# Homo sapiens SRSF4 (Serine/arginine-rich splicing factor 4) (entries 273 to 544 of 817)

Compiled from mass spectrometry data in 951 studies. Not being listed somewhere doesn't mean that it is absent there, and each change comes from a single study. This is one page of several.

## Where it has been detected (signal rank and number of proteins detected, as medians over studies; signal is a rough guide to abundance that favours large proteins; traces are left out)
ovary [rank 1300 of 3600 (2 studies)]
SNU-C5 cells (Homo sapiens with Escherichia coli) [rank 2100 of 9100 (1 study)]
esophagus [rank 1700 of 5800 (3 studies, 1500 to 2100)]
AMO-1 cells [rank 1400 of 3900 (2 studies, 750 to 2000)]
epidermal keratinocytes [rank 1300 of 3400 (2 studies, 940 to 1600)]
A549-ACE2 cells [rank 1600 of 5700 (3 studies, 670 to 2100)]
primary hepatocytes [rank 1600 of 5400 (2 studies, 1200 to 2100)]
UT-7 cells [rank 1700 of 5900 (1 study)]
RD cells (Homo sapiens with Enterovirus A71) [rank 1100 of 2600 (1 study)]
dermal fibroblasts [rank 1700 of 5800 (7 studies, 580 to 2800)]
Huh7 cells (Homo sapiens with SARS coronavirus) [rank 1800 of 6500 (1 study)]
MDA-MB-435 cells [rank 1000 of 2000 (1 study)]
1BR3-hTERT cells [rank 1900 of 7400 (1 study)]
A2780 cells [rank 1900 of 7600 (2 studies, 1300 to 2600)]
hematopoietic stem cells [rank 1300 of 3500 (1 study)]
RPMI-8226 cells [rank 1800 of 6200 (2 studies, 1200 to 2400)]
Jurkat cells [rank 1800 of 6200 (15 studies, middle half 1400 to 2300)]
AML cells [rank 1700 of 5800 (4 studies, 960 to 2000)]
iPSC-derived microglia [rank 1900 of 6700 (2 studies, 1400 to 2300)]
AC16 cells [rank 1800 of 6500 (2 studies, 310 to 3300)]
HEK293 Flp-In cells [rank 2100 of 8400 (1 study)]
mitral valve [rank 1200 of 3000 (1 study)]
brain [rank 1600 of 4700 (3 studies, 700 to 1900)]
SK-MEL-28 cells [rank 2400 of 11000 (1 study)]
Huh7 cells (Homo sapiens with Severe acute respiratory syndrome coronavirus 2) [rank 1800 of 5900 (2 studies, 1600 to 1900)]
white matter [rank 1700 of 5200 (2 studies, 940 to 2400)]
T47D cells [rank 1700 of 5300 (4 studies, 1000 to 3200)]
keratinocytes [rank 1500 of 4200 (3 studies, 880 to 2800)]
cultured cancer cells [rank 2100 of 8300 (1 study)]
lung tumor [rank 1800 of 5900 (2 studies, 710 to 2900)]
Flp-In T-REx 293 cells [rank 2100 of 8300 (1 study)]
22Rv1 cells [rank 1700 of 5100 (5 studies, 590 to 2400)]
HPAC cells [rank 1900 of 6100 (1 study)]
HL-60 cells [rank 1800 of 5500 (2 studies, 820 to 2700)]
neutrophils [rank 1500 of 4100 (2 studies, 1200 to 1900)]
OCI-AML2 cells [rank 1600 of 4400 (2 studies, 790 to 2400)]
chronic lymphocytic leukemia cells [rank 1500 of 4000 (2 studies, 1500 to 1600)]
bone marrow plasma cells [rank 1700 of 4900 (2 studies, 720 to 2700)]
C3A cells [rank 1400 of 3400 (1 study)]
coronary artery endothelial cells [rank 1500 of 3900 (2 studies, 1200 to 1800)]
A549 cells [rank 2000 of 6700 (18 studies, middle half 1300 to 3700)]
RC-K8 cells [rank 2100 of 7800 (1 study)]
Panc 10.05 cells [rank 1800 of 5500 (1 study)]
glomerulus [rank 1000 of 1900 (1 study)]
LUHMES cells [rank 1700 of 4700 (2 studies, 1100 to 2200)]
skeletal muscle [rank 1300 of 2700 (3 studies, 740 to 1600)]
MDA-MB-231 cells [rank 1700 of 5000 (26 studies, middle half 1100 to 2400)]
HPB-ALL cells [rank 1400 of 3200 (1 study)]
mature monocyte-derived dendritic cells (Homo sapiens with human herpesvirus 1) [rank 1500 of 3800 (1 study)]
BPH1 cells [rank 970 of 1600 (1 study)]
MDA-MB-436 cells [rank 990 of 1600 (1 study)]
glioblastoma stem cells [rank 1300 of 2900 (2 studies, 520 to 2100)]
HEK293A cells [rank 1600 of 4400 (1 study)]
urothelial tumoroids [rank 1500 of 3800 (1 study)]
Hs 578T cells [rank 1900 of 5600 (2 studies, 700 to 3000)]
HepG2 cells [rank 2000 of 6400 (18 studies, middle half 1300 to 3300)]
astrocytes [rank 1700 of 4800 (2 studies, 1500 to 2000)]
PANC-1 cells [rank 2100 of 7200 (4 studies, 1600 to 3000)]
LPS141 cells [rank 2000 of 6600 (1 study)]
mesenchymal stem cells [rank 2100 of 6900 (2 studies, 1500 to 2600)]
vertebra [rank 1900 of 5700 (1 study)]
P12-ICHIKAWA cells [rank 1500 of 3300 (1 study)]
liver [rank 1800 of 4800 (10 studies, middle half 1400 to 2700)]
LOUCY cells [rank 1500 of 3600 (1 study)]
MM.1S cells [rank 1900 of 5400 (7 studies, 1100 to 2700)]
U2OS cells [rank 2100 of 6500 (10 studies, middle half 580 to 3600)]
foreskin fibroblasts [rank 2200 of 7200 (1 study)]
CD8+ CAR-T cells [rank 2000 of 6400 (1 study)]
SW620 cells [rank 2100 of 6800 (3 studies, 2000 to 2800)]
ALL-SIL cells [rank 1500 of 3300 (1 study)]
colon cancer cells [rank 2000 of 6100 (1 study)]
HCT116 cells [rank 2000 of 6000 (23 studies, middle half 1400 to 3200)]
osteoblasts [rank 2200 of 7100 (1 study)]
cerebral cortex [rank 2100 of 6200 (2 studies, 1800 to 2300)]
left ventricle [rank 2100 of 6200 (3 studies, 1500 to 2300)]
monocyte-derived mature dendritic cells (Homo sapiens with Human alphaherpesvirus 1) [rank 1600 of 3900 (1 study)]
ovarian clear cell carcinoma cells [rank 2100 of 6100 (1 study)]
enteroids [rank 2100 of 6300 (1 study)]
breast cell lines [rank 1300 of 2300 (1 study)]
KM12C cells [rank 2200 of 6800 (1 study)]
olfactory mucosa [rank 1500 of 3300 (1 study)]
PL-21 cells [rank 2000 of 5700 (1 study)]
SUP-T1 cells [rank 1500 of 3100 (1 study)]
prefrontal cortex [rank 2500 of 8500 (1 study)]
spleen [rank 1500 of 3200 (1 study)]
Ewing sarcoma cells [rank 2300 of 7300 (1 study)]
neuroblastoma cells [rank 1700 of 3800 (1 study)]
NBL-S cells [rank 1700 of 3900 (1 study)]
KM12L4a cells [rank 2000 of 5600 (1 study)]
transplanted colon organoids [rank 1900 of 4700 (1 study)]
SCC61 cells [rank 1600 of 3300 (1 study)]
colon goblet cells [rank 2200 of 6800 (1 study)]
iPSC-derived cardiomyocytes [rank 2200 of 6200 (5 studies, 560 to 2800)]
BT12 cells [rank 1300 of 2400 (1 study)]
tonsil [rank 1600 of 3600 (2 studies, 400 to 2900)]
KARPAS-45 cells [rank 1600 of 3400 (1 study)]
blastocyst [rank 2100 of 5800 (1 study)]
right atrium [rank 2000 of 5200 (2 studies, 1500 to 2500)]
myocardium [rank 2100 of 6000 (1 study)]
tumor interstitial fluid [rank 1300 of 2200 (1 study)]
visceral adipose tissue [rank 1100 of 1600 (1 study)]
monocyte-derived mature dendritic cells (Homo sapiens with Human alphaherpesvirus 2) [rank 1700 of 3900 (1 study)]
MCF-7 cells [rank 2200 of 6100 (16 studies, middle half 1500 to 2900)]
intestinal organoid monolayers (Homo sapiens with microbial community) [rank 2200 of 6300 (1 study)]
PEER cells [rank 1600 of 3400 (1 study)]
HSB-2 cells [rank 1600 of 3300 (1 study)]
meningioma [rank 1300 of 2100 (1 study)]
urothelial tumor cells [rank 1700 of 3700 (1 study)]
anus [rank 1400 of 2600 (1 study)]
cardiac organoids [rank 2100 of 5200 (2 studies, 1800 to 2300)]
HSC-6 cells [rank 1600 of 3200 (1 study)]
monocyte-derived mature dendritic cells [rank 1800 of 3900 (1 study)]
KMS-34 cells [rank 2000 of 4700 (1 study)]
SK-OV-3 cells [rank 1900 of 4400 (2 studies, 1700 to 2100)]
HK-2 cells [rank 2000 of 4600 (2 studies, 1900 to 2000)]
internal thoracic artery endothelial cells [rank 1600 of 3000 (1 study)]
JeKo-1 cells [rank 2200 of 5500 (1 study)]
monocyte-derived macrophages [rank 1900 of 4300 (7 studies, 670 to 3500)]
acute myeloid leukemia cells [rank 1900 of 4300 (1 study)]
BT-20 cells [rank 2600 of 8100 (1 study)]
H441 cells [rank 2500 of 7600 (3 studies, 2000 to 3800)]
endothelial cells [rank 1500 of 2700 (2 studies, 280 to 2700)]
SCC-25 cells [rank 1700 of 3300 (1 study)]
THP-1 cells [rank 2300 of 6100 (10 studies, middle half 1700 to 2600)]
A549 cells (Homo sapiens with Human adenovirus C serotype 5) [rank 2200 of 5600 (1 study)]
AML blasts [rank 2100 of 5000 (1 study)]
BeWo b30 cells [rank 1900 of 4000 (1 study)]
CCRF-CEM cells [rank 1800 of 3600 (1 study)]
AC16 cells (Homo sapiens with Severe acute respiratory syndrome coronavirus 2) [rank 2000 of 4400 (1 study)]
skull [rank 2100 of 5100 (1 study)]
MO3.13 cells [rank 1300 of 2000 (1 study)]
KM12SM cells [rank 2400 of 6700 (1 study)]
low-grade serous ovarian carcinoma cell lines [rank 2200 of 5500 (1 study)]
colorectal cancer organoids [rank 2400 of 6300 (2 studies, 1800 to 3000)]
Huh7 xenograft tumor (Homo sapiens with Mus musculus) [rank 2000 of 4400 (1 study)]
CA1 region of hippocampus [rank 2200 of 5300 (1 study)]
RS4;11 cells [rank 2300 of 5800 (1 study)]
mature monocyte-derived dendritic cells (Homo sapiens with human herpesvirus 2) [rank 1900 of 3800 (1 study)]
DU145 cells [rank 2400 of 6200 (2 studies, 1500 to 3200)]
Huh7 cells [rank 2600 of 7400 (9 studies, middle half 280 to 3400)]
liver sinusoidal endothelial cells [rank 2500 of 6800 (1 study)]
SeAx cells [rank 1800 of 3500 (1 study)]
frontal cortex [rank 2300 of 5500 (2 studies, 1900 to 2600)]
bronchoalveolar lavage fluid [rank 2100 of 4600 (1 study)]
iPSC-derived macrophages [rank 2200 of 5300 (3 studies, 1000 to 3000)]
THP-1 macrophages [rank 2100 of 4900 (7 studies, 370 to 3300)]
ARPE-19 cells [rank 2500 of 6600 (2 studies, 2400 to 2500)]
Huh7 cells (Homo sapiens with MERS coronavirus) [rank 2600 of 6900 (1 study)]
Hep3B2.1-7 cells [rank 2500 of 6600 (1 study)]
peripheral blood AML blasts [rank 2300 of 5500 (1 study)]
NCI-H660 cells [rank 3000 of 9500 (1 study)]
regulatory T cells [rank 1700 of 3100 (1 study)]
NCI-H23 cells [rank 2300 of 5400 (2 studies, 1400 to 3300)]
SKM-1 cells [rank 2400 of 6000 (1 study)]
NB4 cells [rank 2400 of 6000 (1 study)]
H1792 cells [rank 1700 of 2900 (1 study)]
aortic smooth muscle cells [rank 2300 of 5300 (1 study)]
SK-N-SH cells (Homo sapiens with Severe acute respiratory syndrome coronavirus 2) [rank 2100 of 4600 (1 study)]
KG-1a cells [rank 2400 of 6000 (1 study)]
BxPC-3 cells [rank 1800 of 3400 (2 studies, 1700 to 2000)]
thoracic aorta [rank 2600 of 6800 (1 study)]
cancer-associated fibroblasts [rank 2500 of 6400 (1 study)]
kidney organoids [rank 2000 of 3800 (2 studies, 1600 to 2300)]
epidermis of skin equivalent [rank 1900 of 3700 (1 study)]
cerebellum [rank 2000 of 3700 (4 studies, 1300 to 2300)]
mature monocyte-derived dendritic cells [rank 2000 of 3800 (1 study)]
RMG-1 cells [rank 1600 of 2500 (1 study)]
glioblastoma primary cells [rank 1800 of 3200 (1 study)]
cardiac microtissue [rank 1900 of 3300 (1 study)]
SNU-423 cells [rank 2600 of 6600 (1 study)]
imBMEP-A cells [rank 1900 of 3500 (1 study)]
dorsolateral prefrontal cortex [rank 1700 of 2800 (1 study)]
SQ20B cells [rank 1800 of 3200 (1 study)]
olfactory bulb [rank 1900 of 3300 (1 study)]
SET-2 cells [rank 2500 of 5900 (1 study)]
breast tumor [rank 2200 of 4600 (5 studies, 78 to 2300)]
BE(2)-C cells [rank 2800 of 7400 (1 study)]
iPSC-derived cardiomyocyte differentiation culture [rank 2200 of 4400 (1 study)]
differentiated neurons [rank 1900 of 3200 (1 study)]
lung adenocarcinoma cells [rank 2800 of 7100 (2 studies, 1500 to 4000)]
H1299 cells [rank 2800 of 7300 (3 studies, 240 to 4500)]
tear fluid [rank 1800 of 3200 (2 studies, 1600 to 2100)]
MCF7 and T47D cells [rank 2800 of 7400 (1 study)]
WM239A cells [rank 2800 of 7200 (1 study)]
muscle-tendon tissue [rank 1800 of 3000 (1 study)]
SW480 cells [rank 2800 of 6900 (7 studies, 840 to 5600)]
MCF7-TR cells [rank 1900 of 3100 (1 study)]
Calu-3 cells [rank 2900 of 7400 (2 studies, 1500 to 4200)]
K029A cells [rank 2700 of 6600 (1 study)]
MDA-MB-468 cells [rank 3100 of 8800 (2 studies, 2100 to 4100)]
stem cell-derived cardiomyocyte aggregates [rank 2100 of 4000 (1 study)]
skin fibroblasts [rank 2200 of 4500 (4 studies, 320 to 3100)]
SD-1 cells [rank 2500 of 5700 (1 study)]
A431/CCKBR cells [rank 2000 of 3500 (1 study)]
heart left ventricle [rank 2800 of 6800 (2 studies, 2700 to 2900)]
Mono-Mac-6 cells [rank 2600 of 6000 (1 study)]
THP-1 macrophages (Homo sapiens with Vaccinia virus) [rank 2900 of 7200 (1 study)]
CD4+ CAR-T cells [rank 2400 of 5100 (1 study)]
SKOV3-IP1 cells [rank 2700 of 6300 (1 study)]
oral squamous cell carcinoma [rank 2300 of 4600 (1 study)]
blood neutrophils [rank 2000 of 3500 (8 studies, middle half 1600 to 2500)]
glioblastoma cells [rank 2900 of 7200 (3 studies, 1900 to 4500)]
colon submucosa/wall [rank 1900 of 3000 (1 study)]
amniotic fluid cells [rank 1800 of 2700 (1 study)]
peripheral blood leukocytes [rank 2200 of 4100 (1 study)]
OE33 cells [rank 2100 of 3700 (1 study)]
MOLT-16 cells [rank 2000 of 3400 (1 study)]
prostate cancer organoids [rank 2900 of 7100 (1 study)]
EA.hy926 cells [rank 3100 of 7900 (2 studies, 3000 to 3200)]
MM6 cells [rank 2600 of 5900 (1 study)]
neuroepithelial stem cells [rank 2000 of 3200 (1 study)]
EOL-1 cells [rank 2600 of 5900 (1 study)]
SUM159PT cells [rank 2700 of 6000 (4 studies, 1500 to 3800)]
endometrium [rank 2200 of 4000 (1 study)]
mammary xenograft tumor (Homo sapiens with Mus musculus) [rank 3100 of 8100 (1 study)]
ovarian carcinoma [rank 2300 of 4400 (1 study)]
metastatic pancreatic ductal adenocarcinoma tumor [rank 2900 of 7000 (1 study)]
pancreatic cancer cells [rank 2900 of 7000 (2 studies, 2300 to 3500)]
ME-1 cells [rank 2600 of 5800 (1 study)]
SW480 and SW620 cells [rank 2100 of 3700 (1 study)]
SK-N-SH cells (Homo sapiens with West Nile virus) [rank 2000 of 3200 (1 study)]
TIG-3 cells [rank 2900 of 6700 (1 study)]
urinary bladder [rank 1900 of 3100 (2 studies, 940 to 3000)]
HMEC-1 cells [rank 2000 of 3300 (1 study)]
MEL202 R625G-DEG cells [rank 3100 of 7900 (1 study)]
carotid atherosclerotic plaque [rank 2400 of 4400 (1 study)]
conventional CD4+ T cells [rank 1900 of 3000 (1 study)]
KG-1 cells [rank 2800 of 6000 (1 study)]
H226 cells [rank 2000 of 3100 (1 study)]
LS180 cells [rank 3700 of 11000 (1 study)]
jejunal enterocytes [rank 2800 of 6200 (1 study)]
cultured adipocytes [rank 2800 of 6000 (1 study)]
left atrium [rank 2600 of 5300 (1 study)]
placenta barrier model [rank 3000 of 7000 (1 study)]
naive T cells [rank 2600 of 5400 (1 study)]
SK-N-SH cells (Homo sapiens with Japanese encephalitis virus) [rank 2000 of 3200 (1 study)]
low-grade serous ovarian cancer cells [rank 2100 of 3400 (1 study)]
JSQ-3 cells [rank 2100 of 3300 (1 study)]
colorectal tumor [rank 2800 of 6100 (3 studies, 1400 to 3600)]
CD3+ T cells [rank 2000 of 3100 (1 study)]
iPSC-derived astrocytes (Homo sapiens with JC polyomavirus) [rank 3200 of 7600 (1 study)]
SW48 cells [rank 2100 of 3400 (1 study)]
Caco-2 cells (Homo sapiens with Severe acute respiratory syndrome coronavirus 2) [rank 2900 of 6300 (2 studies, 2400 to 3300)]
iPSC-derived podocytes [rank 2100 of 3400 (1 study)]
ovarian tumor [rank 3100 of 7300 (3 studies, 410 to 3700)]
peripheral blood leukemia cells [rank 2700 of 5600 (2 studies, 2700 to 2800)]
HT-1080 cells [rank 3000 of 6600 (4 studies, 2300 to 4200)]
brainstem [rank 2300 of 4000 (1 study)]
intestinal epithelial cell monolayers [rank 2700 of 5500 (1 study)]
iPSC-derived midbrain progenitor cells [rank 3000 of 6700 (1 study)]
embryonic stem cells [rank 3200 of 7200 (5 studies, 280 to 4400)]
Kasumi-1 cells [rank 2700 of 5200 (2 studies, 2500 to 2900)]
OCI cells [rank 2000 of 2900 (1 study)]
hippocampus [rank 2600 of 4700 (2 studies, 2500 to 2600)]
ECRF24 cells [rank 2100 of 3300 (1 study)]
retinal pigment epithelium [rank 3200 of 7100 (1 study)]
hepatocytes [rank 2700 of 5100 (3 studies, 1100 to 3600)]
SK-HEP-1 cells [rank 2300 of 3600 (1 study)]
1321N1 cells [rank 3900 of 11000 (1 study)]
U-87 MG cells [rank 3200 of 7400 (3 studies, 580 to 3700)]
SK-N-BE(2) cells [rank 3100 of 6600 (2 studies, 2400 to 3700)]
glioblastoma tumor [rank 2100 of 3100 (1 study)]
PLB-985 cells [rank 2900 of 5900 (1 study)]
naive pluripotent stem cells [rank 2500 of 4300 (1 study)]
SK-N-SH cells [rank 2200 of 3300 (1 study)]
EGI-1 cells [rank 2900 of 5800 (1 study)]
GAMG cells [rank 3200 of 7000 (2 studies, 3000 to 3400)]
Capan-2 cells [rank 2700 of 4900 (1 study)]
nasal mucosa [rank 2400 of 4000 (1 study)]
OMM2.3 cells [rank 2200 of 3300 (1 study)]
skin-derived mast cells [rank 2500 of 4100 (1 study)]
memory T cells [rank 2900 of 5500 (1 study)]